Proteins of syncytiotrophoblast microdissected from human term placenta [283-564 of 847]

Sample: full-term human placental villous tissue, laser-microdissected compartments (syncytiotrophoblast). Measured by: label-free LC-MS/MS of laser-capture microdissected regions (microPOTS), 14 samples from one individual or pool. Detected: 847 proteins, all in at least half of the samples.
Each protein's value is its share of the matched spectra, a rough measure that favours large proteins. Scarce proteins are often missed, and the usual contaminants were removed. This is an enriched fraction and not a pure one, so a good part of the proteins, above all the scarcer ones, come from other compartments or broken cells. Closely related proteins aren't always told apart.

Rank	Gene	Name	Abundance (%)	Detected in	Annotated in
283	CTSD	Cathepsin D	0.086	14/14	lysosome and melanosome
284	EIF4H	Eukaryotic translation initiation factor 4H	0.085	14/14	cytoplasm and perinuclear region
285	EGFR	Epidermal growth factor receptor	0.085	13/14	cell membrane and endoplasmic reticulum
286	LDHA	L-lactate dehydrogenase A chain	0.085	14/14	cytoplasm
287	RCN2	Reticulocalbin-2	0.084	14/14	endoplasmic reticulum
288	PSME2	Proteasome activator complex subunit 2	0.084	14/14	
289	CRYAB	Alpha-crystallin B chain	0.084	13/14	cytoplasm and nucleus
290	STOM	Stomatin	0.084	13/14	cell membrane and cytoplasm
291	FABP4	Fatty acid-binding protein, adipocyte	0.084	14/14	cytoplasm and nucleus
292	CTNNB1	Catenin beta-1	0.084	14/14	cytoplasm and nucleus
293	NPEPPS	Puromycin-sensitive aminopeptidase	0.084	14/14	cytoplasm and cytosol
294	ANXA7	Annexin A7	0.083	14/14	
295	SYNCRIP	Heterogeneous nuclear ribonucleoprotein Q	0.083	14/14	cytoplasm and microsome
296	RPS9	Small ribosomal subunit protein uS4	0.083	14/14	cytoplasm and nucleus
297	PDLIM2	PDZ and LIM domain protein 2	0.082	14/14	cytoplasm and nucleus
298	DHX15	ATP-dependent RNA helicase DHX15	0.082	14/14	nucleus and nucleolus
299	NOS3	Nitric oxide synthase 3	0.082	13/14	cell membrane and membrane
300	PGM1	Phosphoglucomutase-1	0.082	12/14	cytoplasm
301	RAB14	Ras-related protein Rab-14	0.082	13/14	recycling endosome and early endosome membrane
302	TCP1	T-complex protein 1 subunit alpha	0.081	13/14	cytoplasm and cytosol
303	PGM2	Phosphopentomutase	0.081	14/14	cytoplasm and cytosol
304	RPL9	Large ribosomal subunit protein uL6	0.081	13/14	cytoplasm
305	LAMA4	Laminin subunit alpha-4	0.081	12/14	secreted and extracellular space
306	RPS7	Small ribosomal subunit protein eS7	0.081	13/14	cytoplasm and cytoskeleton
307	PRDX5	Peroxiredoxin-5, mitochondrial	0.08	14/14	mitochondrion and cytoplasm
308	SMS	Spermine synthase	0.08	14/14	
309	WARS1	Tryptophan--tRNA ligase, cytoplasmic	0.08	14/14	cytoplasm
310	CNPY2	Protein canopy homolog 2	0.079	14/14	endoplasmic reticulum
311	IMMT	MICOS complex subunit MIC60	0.079	14/14	mitochondrion
312	HK1	Hexokinase-1	0.078	14/14	mitochondrion and cytoplasm
313	LRP1	Prolow-density lipoprotein receptor-related protein 1	0.078	13/14	cell membrane and membrane
314	COL15A1	Collagen alpha-1(XV) chain	0.078	14/14	secreted and extracellular space
315	RPL18A	Large ribosomal subunit protein eL20	0.078	14/14	cytoplasm
316	FGB	Fibrinogen beta chain	0.077	12/14	secreted
317	COTL1	Coactosin-like protein	0.077	13/14	cytoplasm and cytoskeleton
318	ACLY	ATP-citrate synthase	0.077	13/14	cytoplasm and cytosol
319	SURF4	Surfeit locus protein 4	0.077	13/14	endoplasmic reticulum and Golgi
320	RPL14	Large ribosomal subunit protein eL14	0.076	14/14	cytoplasm
321	AKR1B1	Aldo-keto reductase family 1 member B1	0.076	14/14	cytoplasm
322	IGKC	Immunoglobulin kappa constant	0.076	14/14	secreted and cell membrane
323	CSE1L	Exportin-2	0.075	14/14	cytoplasm and nucleus
324	HNRNPL	Heterogeneous nuclear ribonucleoprotein L	0.075	14/14	nucleus and nucleoplasm
325	GLUD1/GLUD2	Glutamate dehydrogenase 1, mitochondrial	0.075	14/14	mitochondrion and endoplasmic reticulum
326	CCT4	T-complex protein 1 subunit delta	0.075	13/14	cytoplasm and melanosome
327	PALM2AKAP2	PALM2-AKAP2 fusion protein	0.075	12/14	apical cell membrane
328	CTNND1	Catenin delta-1	0.074	13/14	cell junction and adherens junction
329	DAB2	Disabled homolog 2	0.074	12/14	cytoplasm and cytoplasmic vesicle
330	RPL7A	Large ribosomal subunit protein eL8	0.074	13/14	cytoplasm
331	RPL18	Large ribosomal subunit protein eL18	0.074	14/14	cytoplasm and cytosol
332	SLC3A2	Amino acid transporter heavy chain SLC3A2	0.074	14/14	apical cell membrane and cell membrane
333	HNRNPD	Heterogeneous nuclear ribonucleoprotein D0	0.074	12/14	nucleus and cytoplasm
334	RPS8	Small ribosomal subunit protein eS8	0.074	14/14	cytoplasm and membrane
335	FLNB	Filamin-B	0.074	13/14	cytoplasm and cell cortex
336	EEA1	Early endosome antigen 1	0.073	12/14	cytoplasm and early endosome membrane
337	TRIM28	Transcription intermediary factor 1-beta	0.073	11/14	nucleus
338	SETSIP/SET	Protein SETSIP	0.073	12/14	cytoplasm and nucleus
339	NUP205	Nuclear pore complex protein Nup205	0.072	14/14	nucleus and nuclear pore complex
340	RCN1	Reticulocalbin-1	0.072	14/14	endoplasmic reticulum
341	MDH1	Malate dehydrogenase, cytoplasmic	0.072	14/14	cytoplasm and cytosol
342	DPP4	Dipeptidyl peptidase 4	0.072	13/14	secreted and cell membrane
343	PSMD2	26S proteasome non-ATPase regulatory subunit 2	0.071	14/14	
344	PPIA	Peptidyl-prolyl cis-trans isomerase A	0.071	14/14	cytoplasm and secreted
345	SLC25A13	Electrogenic aspartate/glutamate antiporter SLC25A13, mitochondrial	0.07	14/14	mitochondrion
346	CAT	Catalase	0.07	14/14	peroxisome
347	PSMB5	Proteasome subunit beta type-5	0.07	14/14	cytoplasm and nucleus
348	CIRBP	Cold-inducible RNA-binding protein	0.07	13/14	nucleus and nucleoplasm
349	RNH1	Ribonuclease inhibitor	0.069	14/14	cytoplasm and nucleus
350	DLD	Dihydrolipoyl dehydrogenase, mitochondrial	0.069	12/14	mitochondrion and nucleus
351	CHCHD3	MICOS complex subunit MIC19	0.069	14/14	mitochondrion and cytoplasm
352	PA2G4	Proliferation-associated protein 2G4	0.069	14/14	cytoplasm and nucleus
353	HSD17B10	3-hydroxyacyl-CoA dehydrogenase type-2	0.069	11/14	mitochondrion
354	RPSA	Small ribosomal subunit protein uS2	0.069	9/14	cell membrane and cytoplasm
355	CCT3	T-complex protein 1 subunit gamma	0.069	14/14	cytoplasm
356	RPS6	Small ribosomal subunit protein eS6	0.068	12/14	cytoplasm and nucleus
357	GOT2	Aspartate aminotransferase, mitochondrial	0.068	14/14	mitochondrion and cell membrane
358	HBD	Hemoglobin subunit delta	0.068	14/14	
359	STT3B	Dolichyl-diphosphooligosaccharide--protein glycosyltransferase subunit STT3B	0.067	14/14	endoplasmic reticulum
360	PRDX1	Peroxiredoxin-1	0.067	12/14	cytoplasm and melanosome
361	SF3B3	Splicing factor 3B subunit 3	0.066	14/14	nucleus
362	DDRGK1	DDRGK domain-containing protein 1	0.066	12/14	endoplasmic reticulum
363	COPB1	Coatomer subunit beta	0.066	12/14	cytoplasm and Golgi
364	SEL1L	Protein sel-1 homolog 1	0.066	13/14	endoplasmic reticulum
365	ACO2	Aconitate hydratase, mitochondrial	0.066	13/14	mitochondrion
366	RAB11A/RAB11B	Ras-related protein Rab-11A	0.066	8/14	cell membrane and endosome membrane
367	KHSRP	Far upstream element-binding protein 2	0.066	14/14	nucleus and cytoplasm
368	SFXN1	Sideroflexin-1	0.065	14/14	mitochondrion
369	RPS17	Small ribosomal subunit protein eS17	0.064	12/14	cytoplasm and nucleus
370	RPL31	Large ribosomal subunit protein eL31	0.064	14/14	cytoplasm
371	LAMP1	Lysosome-associated membrane glycoprotein 1	0.064	14/14	lysosome and endosome membrane
372	TPPP3	Tubulin polymerization-promoting protein family member 3	0.063	13/14	cytoplasm and cytoskeleton
373	TGFBI	Transforming growth factor-beta-induced protein ig-h3	0.063	12/14	secreted and extracellular space
374	SRSF2/SRSF8	Serine/arginine-rich splicing factor 2	0.063	14/14	nucleus and nucleoplasm
375	RPS4X	Small ribosomal subunit protein eS4, X isoform	0.063	12/14	cytoplasm and nucleus
376	EIF3L	Eukaryotic translation initiation factor 3 subunit L	0.063	12/14	cytoplasm
377	S100P	Protein S100-P	0.063	14/14	nucleus and cytoplasm
378	ECH1	Delta(3,5)-Delta(2,4)-dienoyl-CoA isomerase, mitochondrial	0.063	14/14	mitochondrion and peroxisome
379	RBM14	RNA-binding protein 14	0.063	12/14	nucleus and nucleolus
380	GDI2	Rab GDP dissociation inhibitor beta	0.063	11/14	cytoplasm and membrane
381	KPNB1	Importin subunit beta-1	0.062	14/14	cytoplasm and nucleus
382	PDCD6IP	Programmed cell death 6-interacting protein	0.062	13/14	cytoplasm and cytosol
383	DLST	Dihydrolipoyllysine-residue succinyltransferase component of 2-oxoglutarate dehydrogenase complex, mitochondrial	0.062	13/14	mitochondrion and nucleus
384	PARP1	Poly [ADP-ribose] polymerase 1	0.062	12/14	chromosome and nucleus
385	MGST3	Glutathione S-transferase 3, mitochondrial	0.062	13/14	mitochondrion
386	C4A/C4B	Complement C4-A	0.062	14/14	secreted and synapse
387	SSR4	Translocon-associated protein subunit delta	0.061	13/14	endoplasmic reticulum
388	SNX3	Sorting nexin-3	0.061	12/14	early endosome and cytoplasmic vesicle
389	AP2A2/AP2A1	AP-2 complex subunit alpha-2	0.061	13/14	cell membrane and membrane
390	NUP155	Nuclear pore complex protein Nup155	0.061	13/14	nucleus and nuclear pore complex
391	HSPA2	Heat shock-related 70 kDa protein 2	0.061	13/14	cytoplasm and cytoskeleton
392	AGL	Glycogen debranching enzyme	0.06	14/14	cytoplasm
393	EIF3G	Eukaryotic translation initiation factor 3 subunit G	0.06	14/14	cytoplasm and nucleus
394	ESYT1	Extended synaptotagmin-1	0.059	13/14	endoplasmic reticulum and cell membrane
395	DNAJB11	DnaJ homolog subfamily B member 11	0.059	14/14	endoplasmic reticulum
396	TRA2B	Transformer-2 protein homolog beta	0.059	13/14	nucleus
397	MAGT1	Dolichyl-diphosphooligosaccharide--protein glycosyltransferase subunit MAGT1	0.059	14/14	cell membrane and endoplasmic reticulum
398	MYH11	Myosin-11	0.059	11/14	melanosome
399	PDHA1	Pyruvate dehydrogenase E1 component subunit alpha, somatic form, mitochondrial	0.058	14/14	mitochondrion
400	FGG	Fibrinogen gamma chain	0.058	13/14	secreted
401	SERPINB6	Serpin B6	0.058	13/14	cytoplasm
402	RAB5A	Ras-related protein Rab-5A	0.058	12/14	cell membrane and early endosome membrane
403	CS	Citrate synthase, mitochondrial	0.058	14/14	mitochondrion
404	SEPTIN7	Septin-7	0.058	12/14	cytoplasm and chromosome
405	ITGA6	Integrin alpha-6	0.058	11/14	cell membrane
406	RTRAF	RNA transcription, translation and transport factor protein	0.057	13/14	nucleus and cytoplasm
407	RRAS2	Ras-related protein R-Ras2	0.057	13/14	cell membrane and Golgi
408	DLG5	Disks large homolog 5	0.057	12/14	cell junction and cell membrane
409	XPO1	Exportin-1	0.057	13/14	cytoplasm and nucleus
410	CCAR2	Cell cycle and apoptosis regulator protein 2	0.057	14/14	nucleus and cytoplasm
411	RPL17	Large ribosomal subunit protein uL22	0.056	14/14	cytoplasm
412	FNDC3A	Fibronectin type-III domain-containing protein 3A	0.056	13/14	Golgi
413	RPL34	Large ribosomal subunit protein eL34	0.056	14/14	cytoplasm and cytosol
414	COBLL1	Cordon-bleu protein-like 1	0.056	12/14	
415	PSMA7	Proteasome subunit alpha type-7	0.056	14/14	cytoplasm and nucleus
416	YWHAH	14-3-3 protein eta	0.055	12/14	
417	HACD3	Very-long-chain (3R)-3-hydroxyacyl-CoA dehydratase 3	0.055	14/14	endoplasmic reticulum
418	CAP1	Adenylyl cyclase-associated protein 1	0.055	12/14	cell membrane
419	KIF5B	Kinesin-1 heavy chain	0.055	12/14	cytoplasm and cytoskeleton
420	LNPEP	Leucyl-cystinyl aminopeptidase	0.055	11/14	cell membrane and secreted
421	CAND1	Cullin-associated NEDD8-dissociated protein 1	0.055	12/14	cytoplasm and nucleus
422	AKR1A1	Aldo-keto reductase family 1 member A1	0.055	11/14	cytoplasm and cytosol
423	DES	Desmin	0.055	11/14	cytoplasm and myofibril
424	EIF2S1	Eukaryotic translation initiation factor 2 subunit 1	0.054	13/14	cytoplasm and stress granule
425	TPM3	Tropomyosin alpha-3 chain	0.054	12/14	cytoplasm and cytoskeleton
426	SH3BGRL3	SH3 domain-binding glutamic acid-rich-like protein 3	0.054	12/14	cytoplasm and cytosol
427	CYB5R3	NADH-cytochrome b5 reductase 3	0.054	13/14	endoplasmic reticulum and mitochondrion
428	RPS13	Small ribosomal subunit protein uS15	0.054	12/14	cytoplasm and nucleus
429	PCBP2	Poly(rC)-binding protein 2	0.054	14/14	nucleus and cytoplasm
430	UGP2	UTP--glucose-1-phosphate uridylyltransferase	0.054	13/14	cytoplasm
431	RPL11	Large ribosomal subunit protein uL5	0.053	14/14	nucleus and nucleolus
432	DNM2	Dynamin-2	0.053	14/14	cytoplasm and cytoskeleton
433	CMAS	N-acylneuraminate cytidylyltransferase	0.053	14/14	nucleus
434	PCYOX1	Prenylcysteine oxidase 1	0.053	12/14	lysosome
435	EIF3B	Eukaryotic translation initiation factor 3 subunit B	0.053	13/14	cytoplasm and stress granule
436	RPS15A	Small ribosomal subunit protein uS8	0.053	12/14	cytoplasm and nucleus
437	RAB10	Ras-related protein Rab-10	0.053	14/14	cytoplasmic vesicle membrane and Golgi
438	UFL1	E3 UFM1-protein ligase 1	0.052	13/14	endoplasmic reticulum and cytoplasm
439	NONO	Non-POU domain-containing octamer-binding protein	0.052	14/14	nucleus and nucleolus
440	CRK	Adapter molecule crk	0.052	13/14	cytoplasm and cell membrane
441	DARS1	Aspartate--tRNA ligase, cytoplasmic	0.052	12/14	cytoplasm and cytosol
442	HSPE1	10 kDa heat shock protein, mitochondrial	0.052	12/14	mitochondrion
443	RAB11B	Ras-related protein Rab-11B	0.052	7/14	recycling endosome membrane and cytoplasmic vesicle
444	ERLIN2	Erlin-2	0.052	10/14	endoplasmic reticulum
445	PSG1/PSG9/PSG6/…	Pregnancy-specific beta-1-glycoprotein 1	0.052	12/14	secreted
446	CLU	Clusterin	0.051	14/14	secreted and cytoplasm
447	SEPTIN8	Septin-8	0.051	10/14	cytoplasm and cytoskeleton
448	TPM1	Tropomyosin alpha-1 chain	0.051	11/14	cytoplasm and cytoskeleton
449	ERVFRD-1	Syncytin-2	0.051	12/14	virion and cell membrane
450	TNKS1BP1	182 kDa tankyrase-1-binding protein	0.051	14/14	nucleus and cytoplasm
451	SAR1A	Small COPII coat GTPase SAR1A	0.051	13/14	endoplasmic reticulum and Golgi
452	ACSS1	Acetyl-coenzyme A synthetase 2-like, mitochondrial	0.051	13/14	mitochondrion
453	H1-0	Histone H1.0	0.051	12/14	nucleus and chromosome
454	ALDH4A1	Delta-1-pyrroline-5-carboxylate dehydrogenase, mitochondrial	0.051	12/14	mitochondrion
455	PSMD3	26S proteasome non-ATPase regulatory subunit 3	0.051	11/14	
456	PSMA5	Proteasome subunit alpha type-5	0.051	12/14	cytoplasm and nucleus
457	GCN1	Stalled ribosome sensor GCN1	0.05	13/14	cytoplasm
458	CCT6A	T-complex protein 1 subunit zeta	0.05	11/14	cytoplasm
459	FDX1	Adrenodoxin, mitochondrial	0.05	12/14	mitochondrion
460	ATP6V1B2	V-type proton ATPase subunit B, brain isoform	0.05	13/14	apical cell membrane and melanosome
461	SRSF10/SRSF12	Serine/arginine-rich splicing factor 10	0.049	13/14	nucleus and cytoplasm
462	PKP2	Plakophilin-2	0.049	10/14	nucleus and cell junction
463	COX7A2	Cytochrome c oxidase subunit 7A2, mitochondrial	0.049	13/14	mitochondrion
464	PSMB2	Proteasome subunit beta type-2	0.049	13/14	cytoplasm and nucleus
465	ATP1A1	Sodium/potassium-transporting ATPase subunit alpha-1	0.049	11/14	cell membrane and basolateral cell membrane
466	U2AF2	Splicing factor U2AF 65 kDa subunit	0.049	13/14	nucleus
467	AOC3	Amine oxidase [copper-containing] 3	0.049	11/14	cell membrane
468	EEF1B2	Elongation factor 1-beta	0.048	13/14	
469	SLC25A3	Solute carrier family 25 member 3	0.048	11/14	mitochondrion
470	PURA	Transcriptional activator protein Pur-alpha	0.048	11/14	nucleus
471	COPB2	Coatomer subunit beta'	0.048	12/14	cytoplasm and cytosol
472	NDUFS2	NADH dehydrogenase [ubiquinone] iron-sulfur protein 2, mitochondrial	0.048	13/14	mitochondrion
473	HNRNPA0	Heterogeneous nuclear ribonucleoprotein A0	0.048	12/14	nucleus
474	SEC23B	Protein transport protein Sec23B	0.048	14/14	cytoplasmic vesicle and copii-coated vesicle membrane
475	HNRNPAB	Heterogeneous nuclear ribonucleoprotein A/B	0.048	11/14	nucleus and cytoplasm
476	YWHAQ	14-3-3 protein theta	0.048	14/14	cytoplasm
477	SH3GLB2	Endophilin-B2	0.047	10/14	cytoplasm
478	RAB2A/RAB2B	Ras-related protein Rab-2A	0.047	13/14	endoplasmic reticulum and melanosome
479	PSMA6	Proteasome subunit alpha type-6	0.047	11/14	cytoplasm and nucleus
480	BZW2	eIF5-mimic protein 1	0.047	12/14	cytoplasm
481	PSMA2	Proteasome subunit alpha type-2	0.047	12/14	cytoplasm and nucleus
482	FKBP2	Peptidyl-prolyl cis-trans isomerase FKBP2	0.047	14/14	endoplasmic reticulum
483	PSMA3	Proteasome subunit alpha type-3	0.047	13/14	cytoplasm and nucleus
484	COLEC12	Collectin-12	0.047	12/14	membrane
485	TAF15	TATA-binding protein-associated factor 2N	0.047	9/14	nucleus and cytoplasm
486	ACTR3/ACTR3C/ACTR3B	Actin-related protein 3	0.047	12/14	cytoplasm and cytoskeleton
487	RPS16	Small ribosomal subunit protein uS9	0.047	14/14	cytoplasm and nucleus
488	RTN4	Reticulon-4	0.046	12/14	endoplasmic reticulum and cell membrane
489	ANP32A/ANP32B	Acidic leucine-rich nuclear phosphoprotein 32 family member A	0.046	13/14	nucleus and cytoplasm
490	CDC42	Cell division control protein 42 homolog	0.046	13/14	cell membrane and cytoplasm
491	TMEM109	Voltage-gated monoatomic cation channel TMEM109	0.046	13/14	nucleus and endoplasmic reticulum
492	TINAGL1	Tubulointerstitial nephritis antigen-like	0.046	11/14	secreted
493	NUP98	Nuclear pore complex protein Nup98-Nup96	0.046	11/14	nucleus and nuclear pore complex
494	POSTN	Periostin	0.045	12/14	Golgi and secreted
495	SRRT	Serrate RNA effector molecule homolog	0.045	11/14	nucleus and nucleoplasm
496	ISYNA1	Inositol-3-phosphate synthase 1	0.045	11/14	cytoplasm
497	SERPINB9	Serpin B9	0.045	12/14	cytoplasm
498	ELAVL1	ELAV-like protein 1	0.045	13/14	cytoplasm and nucleus
499	HNRNPF	Heterogeneous nuclear ribonucleoprotein F	0.045	12/14	nucleus and nucleoplasm
500	SSB	Lupus La protein	0.045	13/14	nucleus
501	HSD17B4	Peroxisomal multifunctional enzyme type 2	0.044	11/14	peroxisome
502	TOM1	Target of Myb1 membrane trafficking protein	0.044	11/14	cytoplasm and endosome membrane
503	ETFB	Electron transfer flavoprotein subunit beta	0.044	12/14	mitochondrion
504	SEC61A1	Protein transport protein Sec61 subunit alpha isoform 1	0.044	12/14	endoplasmic reticulum
505	TFG	Protein TFG	0.044	12/14	endoplasmic reticulum
506	ARF4	ADP-ribosylation factor 4	0.044	12/14	Golgi and membrane
507	RPL8	Large ribosomal subunit protein uL2	0.044	13/14	cytoplasm
508	RALY	RNA-binding protein Raly	0.044	12/14	nucleus
509	PDHB	Pyruvate dehydrogenase E1 component subunit beta, mitochondrial	0.044	13/14	mitochondrion
510	ITGAV	Integrin alpha-V	0.044	12/14	cell membrane and cell junction
511	RPL35A	Large ribosomal subunit protein eL33	0.044	13/14	cytoplasm
512	PSMB6	Proteasome subunit beta type-6	0.043	14/14	cytoplasm and nucleus
513	SRSF7	Serine/arginine-rich splicing factor 7	0.043	9/14	nucleus and cytoplasm
514	H2AZ1/H2AZ2	Histone H2A.Z	0.043	12/14	nucleus and chromosome
515	NSFL1C	NSFL1 cofactor p47	0.043	11/14	nucleus and Golgi
516	IGHA1	Immunoglobulin heavy constant alpha 1	0.043	11/14	secreted and cell membrane
517	GLG1	Golgi apparatus protein 1	0.043	14/14	Golgi and cytoplasm
518	EMC1	ER membrane protein complex subunit 1	0.042	11/14	endoplasmic reticulum
519	RPL23A	Large ribosomal subunit protein uL23	0.042	12/14	cytoplasm and nucleus
520	LRRC59	Leucine-rich repeat-containing protein 59	0.042	10/14	microsome membrane and endoplasmic reticulum
521	UQCRC1	Cytochrome b-c1 complex subunit 1, mitochondrial	0.042	10/14	mitochondrion
522	ARPC4	Actin-related protein 2/3 complex subunit 4	0.042	13/14	cytoplasm and cytoskeleton
523	PDCD4	Programmed cell death protein 4	0.042	12/14	nucleus and cytoplasm
524	CPNE1	Copine-1	0.042	14/14	nucleus and cytoplasm
525	BCAP31	B-cell receptor-associated protein 31	0.042	11/14	endoplasmic reticulum
526	ERLIN1/ERLIN2	Erlin-1	0.042	14/14	endoplasmic reticulum
527	HPX	Hemopexin	0.042	13/14	secreted
528	REEP5	Receptor expression-enhancing protein 5	0.042	13/14	endoplasmic reticulum and sarcoplasmic reticulum membrane
529	ERP29	Endoplasmic reticulum resident protein 29	0.042	9/14	endoplasmic reticulum and melanosome
530	SERPINB1	Leukocyte elastase inhibitor	0.042	10/14	secreted and cytoplasm
531	RMDN3	Regulator of microtubule dynamics protein 3	0.042	13/14	mitochondrion and cytoplasm
532	CLTA	Clathrin light chain A	0.042	11/14	cytoplasmic vesicle membrane and membrane
533	H3C1/H3-3A/H3-4/…	Histone H3.1	0.041	8/14	nucleus and chromosome
534	SF3B1	Splicing factor 3B subunit 1	0.041	12/14	nucleus
535	PTPN1	Tyrosine-protein phosphatase non-receptor type 1	0.041	11/14	endoplasmic reticulum
536	AK3	GTP:AMP phosphotransferase AK3, mitochondrial	0.041	12/14	mitochondrion
537	EIF3CL/EIF3C	Eukaryotic translation initiation factor 3 subunit C-like protein	0.041	11/14	cytoplasm
538	SSR1	Translocon-associated protein subunit alpha	0.041	14/14	endoplasmic reticulum
539	LEMD2	LEM domain-containing protein 2	0.041	14/14	nucleus and cytoplasm
540	EPS8L1	Epidermal growth factor receptor kinase substrate 8-like protein 1	0.041	11/14	cytoplasm
541	PSPC1	Paraspeckle component 1	0.041	12/14	nucleus and nucleolus
542	ACO1	Cytoplasmic aconitate hydratase	0.041	12/14	cytoplasm and cytosol
543	ATP2B1/ATP2B4/ATP2B2/…	Plasma membrane calcium-transporting ATPase 1	0.04	10/14	cell membrane and basolateral cell membrane
544	ARPC2	Actin-related protein 2/3 complex subunit 2	0.04	12/14	cytoplasm and cytoskeleton
545	EML4	Echinoderm microtubule-associated protein-like 4	0.04	10/14	cytoplasm and cytoskeleton
546	IDH3A	Isocitrate dehydrogenase [NAD] subunit alpha, mitochondrial	0.04	12/14	mitochondrion
547	RHOA	Transforming protein RhoA	0.04	8/14	cell membrane and cytoplasm
548	MAGEA10	Melanoma-associated antigen 10	0.04	11/14	nucleus
549	RARS1	Arginine--tRNA ligase, cytoplasmic	0.04	12/14	cytoplasm and cytosol
550	NHERF1	Na(+)/H(+) exchange regulatory cofactor NHE-RF1	0.039	11/14	cytoplasm and apical cell membrane
551	PI4KA	Phosphatidylinositol 4-kinase alpha	0.039	12/14	cytoplasm and cell membrane
552	SUB1	Activated RNA polymerase II transcriptional coactivator p15	0.039	13/14	nucleus
553	RPL27	Large ribosomal subunit protein eL27	0.039	12/14	cytoplasm and cytosol
554	LAP3	Cytosol aminopeptidase	0.039	10/14	cytoplasm
555	SERPINA3	Alpha-1-antichymotrypsin	0.039	11/14	secreted
556	MDH2	Malate dehydrogenase, mitochondrial	0.039	12/14	mitochondrion
557	GNB1/GNB2/GNB4	Guanine nucleotide-binding protein G(I)/G(S)/G(T) subunit beta-1	0.039	9/14	
558	RPS10	Small ribosomal subunit protein eS10	0.039	13/14	cytoplasm and nucleus
559	NDUFS3	NADH dehydrogenase [ubiquinone] iron-sulfur protein 3, mitochondrial	0.039	12/14	mitochondrion
560	MYLK	Myosin light chain kinase, smooth muscle	0.038	11/14	cytoplasm and cell projection
561	LONP1	Lon protease homolog, mitochondrial	0.038	11/14	mitochondrion
562	MEST	Mesoderm-specific transcript homolog protein	0.038	11/14	endoplasmic reticulum
563	THRAP3	Thyroid hormone receptor-associated protein 3	0.038	10/14	nucleus and nucleoplasm
564	RPL12	Large ribosomal subunit protein uL11	0.038	12/14	cytoplasm